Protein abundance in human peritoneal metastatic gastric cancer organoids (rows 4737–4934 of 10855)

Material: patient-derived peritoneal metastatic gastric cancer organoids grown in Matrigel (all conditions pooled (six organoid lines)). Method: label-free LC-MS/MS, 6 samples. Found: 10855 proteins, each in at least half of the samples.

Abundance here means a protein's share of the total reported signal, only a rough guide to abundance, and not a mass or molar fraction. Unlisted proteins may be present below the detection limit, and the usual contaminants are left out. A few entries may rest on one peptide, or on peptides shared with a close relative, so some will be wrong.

SLC30A9 (Proton-coupled zinc antiporter SLC30A9, mitochondrial): 23 ppm; RPS19BP1 (Active regulator of SIRT1): 23 ppm; SMAP2 (Stromal membrane-associated protein 2): 23 ppm; CABCOCO1 (Ciliary-associated calcium-binding coiled-coil protein 1): 23 ppm; NCBP3 (Nuclear cap-binding protein subunit 3): 23 ppm; PPT2 (Lysosomal thioesterase PPT2): 23 ppm; SCRN2 (Secernin-2): 23 ppm; SMYD3 (Histone-lysine N-methyltransferase SMYD3): 23 ppm; SPECC1L (Cytospin-A): 23 ppm; B4GALT7 (Beta-1,4-galactosyltransferase 7): 23 ppm.
ACTB (Actin, cytoplasmic 1): 23 ppm; RNF169 (E3 ubiquitin-protein ligase RNF169): 23 ppm; RAB6C/RAB6D (Ras-related protein Rab-6C): 23 ppm; HMGA2 (High mobility group protein HMGI-C): 23 ppm; WDR81 (WD repeat-containing protein 81): 23 ppm; DCTN6 (Dynactin subunit 6): 23 ppm; GPA33 (Cell surface A33 antigen): 23 ppm, found in 5 of 6; D2HGDH (D-2-hydroxyglutarate dehydrogenase, mitochondrial): 23 ppm; CA1 (Carbonic anhydrase 1): 23 ppm, found in 5 of 6; KIF11 (Kinesin-like protein KIF11): 23 ppm.
SH3BGRL (Adapter SH3BGRL): 23 ppm; ZNF830 (Zinc finger protein 830): 23 ppm; EP300 (Histone acetyltransferase p300): 23 ppm; ZBTB7A (Zinc finger and BTB domain-containing protein 7A): 23 ppm; SMC5 (Structural maintenance of chromosomes protein 5): 23 ppm; NOG (Noggin): 23 ppm; DNAJC5 (DnaJ homolog subfamily C member 5): 23 ppm; CIT (Citron Rho-interacting kinase): 23 ppm; CDH3 (Cadherin-3): 23 ppm; SAYSD1 (SAYSvFN domain-containing protein 1): 23 ppm.
CKS2 (Cyclin-dependent kinases regulatory subunit 2): 23 ppm; MAP3K9 (Mitogen-activated protein kinase kinase kinase 9): 23 ppm, found in 3 of 6; IGSF3 (Immunoglobulin superfamily member 3): 23 ppm; CLEC11A (C-type lectin domain family 11 member A): 23 ppm; FPGS (Folylpolyglutamate synthase, mitochondrial): 23 ppm; MANBAL (Protein MANBAL): 23 ppm; POLR3F (DNA-directed RNA polymerase III subunit RPC6): 23 ppm; CERT1 (Ceramide transfer protein): 23 ppm; TAF12 (Transcription initiation factor TFIID subunit 12): 23 ppm; USH1C (Harmonin): 23 ppm.
VPS39 (Vam6/Vps39-like protein): 23 ppm; ARL15 (ADP-ribosylation factor-like protein 15): 23 ppm; SLC11A2 (Natural resistance-associated macrophage protein 2): 23 ppm; WASHC3 (WASH complex subunit 3): 23 ppm; EHBP1 (EH domain-binding protein 1): 23 ppm; TTYH3 (Protein tweety homolog 3): 23 ppm; RAP1GAP2 (Rap1 GTPase-activating protein 2): 23 ppm; TBCC (Tubulin-specific chaperone C): 23 ppm; TRAPPC8 (Trafficking protein particle complex subunit 8): 23 ppm; CEP170B (Centrosomal protein of 170 kDa protein B): 23 ppm.
TMEM65 (Transmembrane protein 65): 23 ppm; ARMC6 (Armadillo repeat-containing protein 6): 23 ppm; WDR70 (WD repeat-containing protein 70): 23 ppm; PI4K2A (Phosphatidylinositol 4-kinase type 2-alpha): 23 ppm; CCNY (Cyclin-Y): 23 ppm; TECPR2 (Tectonin beta-propeller repeat-containing protein 2): 23 ppm; ICMT (Protein-S-isoprenylcysteine O-methyltransferase): 23 ppm; SWAP70 (Switch-associated protein 70): 23 ppm; HDAC6 (Protein deacetylase HDAC6): 23 ppm; SDC4 (Syndecan-4): 23 ppm.
TRIM56 (E3 ubiquitin-protein ligase TRIM56): 23 ppm; HMG20A (High mobility group protein 20A): 23 ppm; LPCAT2 (Lysophosphatidylcholine acyltransferase 2): 23 ppm; FUT4 (Alpha-(1,3)-fucosyltransferase 4): 23 ppm; GCFC2 (Intron Large complex component GCFC2): 23 ppm; BOLA3 (BolA-like protein 3): 23 ppm; MICAL3 ([F-actin]-monooxygenase MICAL3): 23 ppm; GTF2H2C (General transcription factor IIH subunit 2-like protein): 23 ppm; ZNF512 (Zinc finger protein 512): 23 ppm; USP46 (Ubiquitin carboxyl-terminal hydrolase 46): 23 ppm.
SMAD3 (Mothers against decapentaplegic homolog 3): 23 ppm; POGLUT3 (Protein O-glucosyltransferase 3): 23 ppm; FAM83B (Protein FAM83B): 23 ppm; ABT1 (Activator of basal transcription 1): 23 ppm; RNASEH2A (Ribonuclease H2 subunit A): 23 ppm; OXNAD1 (Oxidoreductase NAD-binding domain-containing protein 1): 23 ppm; VSIG10L (V-set and immunoglobulin domain-containing protein 10-like): 23 ppm; SMG5 (Nonsense-mediated mRNA decay factor SMG5): 23 ppm; IDO1 (Indoleamine 2,3-dioxygenase 1): 23 ppm, found in 4 of 6; ATG16L1 (Autophagy-related protein 16-1): 23 ppm.
PDCD2L (Programmed cell death protein 2-like): 23 ppm; POLR3C (DNA-directed RNA polymerase III subunit RPC3): 23 ppm; COMMD9 (COMM domain-containing protein 9): 23 ppm; ARSL (Arylsulfatase L): 23 ppm, found in 5 of 6; RNF7 (RING-box protein 2): 23 ppm; GBE1 (1,4-alpha-glucan-branching enzyme): 22 ppm; MUC2 (Mucin-2): 22 ppm, found in 5 of 6; MT-ATP8 (ATP synthase F(0) complex subunit 8): 22 ppm; TANK (TRAF family member-associated NF-kappa-B activator): 22 ppm; MED17 (Mediator of RNA polymerase II transcription subunit 17): 22 ppm.
GABPA (GA-binding protein alpha chain): 22 ppm; ALDOB (Fructose-bisphosphate aldolase B): 22 ppm; RNF149 (E3 ubiquitin-protein ligase RNF149): 22 ppm; BTN2A1 (Butyrophilin subfamily 2 member A1): 22 ppm; CHD8 (Chromodomain-helicase-DNA-binding protein 8): 22 ppm; CMC2 (COX assembly mitochondrial protein 2 homolog): 22 ppm; HIPK1 (Homeodomain-interacting protein kinase 1): 22 ppm; FUNDC1 (FUN14 domain-containing protein 1): 22 ppm; FCGRT (IgG receptor FcRn large subunit p51): 22 ppm; CLN3 (Battenin): 22 ppm.
AFG2B (ATPase family gene 2 protein homolog B): 22 ppm; DUS2 (tRNA-dihydrouridine(20) synthase [NAD(P)+]-like): 22 ppm; TMEM223 (Transmembrane protein 223): 22 ppm; APH1A (Gamma-secretase subunit APH-1A): 22 ppm; BIRC6 (Dual E2 ubiquitin-conjugating enzyme/E3 ubiquitin-protein ligase BIRC6): 22 ppm; TXNDC15 (Thioredoxin domain-containing protein 15): 22 ppm; TUBB1 (Tubulin beta-1 chain): 22 ppm; DPH6 (Diphthine--ammonia ligase): 22 ppm; HIKESHI (Protein Hikeshi): 22 ppm; RAPH1 (Ras-associated and pleckstrin homology domains-containing protein 1): 22 ppm.
LETMD1 (LETM1 domain-containing protein 1): 22 ppm; OLFML3 (Olfactomedin-like protein 3): 22 ppm; UEVLD (Ubiquitin-conjugating enzyme E2 variant 3): 22 ppm; BIN3 (Bridging integrator 3): 22 ppm; SGSH (N-sulphoglucosamine sulphohydrolase): 22 ppm; YIPF1 (Protein YIPF1): 22 ppm; CENPJ: 22 ppm; GLCE (D-glucuronyl C5-epimerase): 22 ppm; NPEPL1 (Probable aminopeptidase NPEPL1): 22 ppm; SLC37A4 (Glucose-6-phosphate exchanger SLC37A4): 22 ppm.
NUBP2 (Cytosolic Fe-S cluster assembly factor NUBP2): 22 ppm; FRG1 (Protein FRG1): 22 ppm; STXBP1 (Syntaxin-binding protein 1): 22 ppm; TSTD1 (Thiosulfate:glutathione sulfurtransferase): 22 ppm; REPS1 (RalBP1-associated Eps domain-containing protein 1): 22 ppm; EPHB4 (Ephrin type-B receptor 4): 22 ppm; MED13 (Mediator of RNA polymerase II transcription subunit 13): 22 ppm; AGTRAP (Type-1 angiotensin II receptor-associated protein): 22 ppm; EXOC6 (Exocyst complex component 6): 22 ppm; DNAAF10 (Dynein axonemal assembly factor 10): 22 ppm.
ERI1 (3'-5' exoribonuclease 1): 22 ppm; ATG9A (Autophagy-related protein 9A): 22 ppm; IPO8 (Importin-8): 22 ppm; DDX51 (ATP-dependent RNA helicase DDX51): 22 ppm; CTDSPL2 (CTD small phosphatase-like protein 2): 22 ppm; ARHGAP5 (Rho GTPase-activating protein 5): 22 ppm; AZGP1 (Zinc-alpha-2-glycoprotein): 22 ppm; DOCK6 (Dedicator of cytokinesis protein 6): 22 ppm; CFB (Complement factor B): 22 ppm; JAK1 (Tyrosine-protein kinase JAK1): 22 ppm.
PRPF18 (Pre-mRNA-splicing factor 18): 22 ppm; PRKRIP1 (PRKR-interacting protein 1): 22 ppm; C2orf49 (Ashwin): 22 ppm; GPX5 (Epididymal secretory glutathione peroxidase): 22 ppm; GPR108 (Protein GPR108): 22 ppm; EHMT1 (Histone-lysine N-methyltransferase EHMT1): 22 ppm; SUDS3 (Sin3 histone deacetylase corepressor complex component SDS3): 22 ppm; CTDP1 (RNA polymerase II subunit A C-terminal domain phosphatase): 22 ppm; COQ8A (Atypical kinase COQ8A, mitochondrial): 22 ppm; MTG1 (Mitochondrial ribosome-associated GTPase 1): 22 ppm.
SUPT20H (Transcription factor SPT20 homolog): 22 ppm; INTS6 (Integrator complex subunit 6): 22 ppm; VPS41 (Vacuolar protein sorting-associated protein 41 homolog): 22 ppm; PTPMT1 (Phosphatidylglycerophosphatase and protein-tyrosine phosphatase 1): 22 ppm; DLGAP4 (Disks large-associated protein 4): 22 ppm; ELOA (Elongin-A): 22 ppm; WARS2 (Tryptophan--tRNA ligase, mitochondrial): 22 ppm; ZC3HC1 (Zinc finger C3HC-type protein 1): 22 ppm; MAP2K4 (Dual specificity mitogen-activated protein kinase kinase 4): 22 ppm; SYNJ2 (Synaptojanin-2): 22 ppm.
CREB1 (Cyclic AMP-responsive element-binding protein 1): 22 ppm; NUFIP1 (FMR1-interacting protein NUFIP1): 22 ppm; TUBGCP3 (Gamma-tubulin complex component 3): 22 ppm; UPF3B (Regulator of nonsense transcripts 3B): 22 ppm; TDRD7 (Tudor domain-containing protein 7): 22 ppm; SLC33A1 (Acetyl-coenzyme A transporter 1): 22 ppm; DEGS1 (Sphingolipid delta(4)-desaturase DES1): 22 ppm; SCFD2 (Sec1 family domain-containing protein 2): 22 ppm; CENPB (Major centromere autoantigen B): 22 ppm; STAT5B (Signal transducer and activator of transcription 5B): 22 ppm.
KCT2 (Keratinocyte-associated transmembrane protein 2): 22 ppm; TRIM47 (E3 ubiquitin-protein ligase TRIM47): 22 ppm; CUSTOS (Protein CUSTOS): 22 ppm; NUDCD3 (NudC domain-containing protein 3): 22 ppm; QTRT2 (Queuine tRNA-ribosyltransferase accessory subunit 2): 22 ppm; CDC42SE2 (CDC42 small effector protein 2): 22 ppm; SPIN1 (Spindlin-1): 22 ppm; SMYD5 (Protein-lysine N-trimethyltransferase SMYD5): 22 ppm; YIPF2 (Protein YIPF2): 22 ppm; GPC1 (Glypican-1): 22 ppm.
PLEKHB2 (Pleckstrin homology domain-containing family B member 2): 22 ppm; CGAS (Cyclic GMP-AMP synthase): 22 ppm; DHX34 (Probable ATP-dependent RNA helicase DHX34): 22 ppm; LMTK2 (Serine/threonine-protein kinase LMTK2): 22 ppm; KIF1B (Kinesin-like protein KIF1B): 22 ppm; EXD2 (Exonuclease 3'-5' domain-containing protein 2): 22 ppm; CC2D1B (Coiled-coil and C2 domain-containing protein 1B): 22 ppm; GDPGP1 (GDP-D-glucose phosphorylase 1): 22 ppm; SEC14L2 (SEC14-like protein 2): 22 ppm; CHMP6 (Charged multivesicular body protein 6): 22 ppm.
AKAP9 (A-kinase anchor protein 9): 22 ppm; INTS2 (Integrator complex subunit 2): 22 ppm; RPRD2 (Regulation of nuclear pre-mRNA domain-containing protein 2): 22 ppm; DHX8 (ATP-dependent RNA helicase DHX8): 22 ppm; TAF4 (Transcription initiation factor TFIID subunit 4): 22 ppm; METTL15 (12S rRNA N(4)-cytidine methyltransferase METTL15): 22 ppm; PLEKHG3 (Pleckstrin homology domain-containing family G member 3): 22 ppm; PARP2 (Poly [ADP-ribose] polymerase 2): 22 ppm.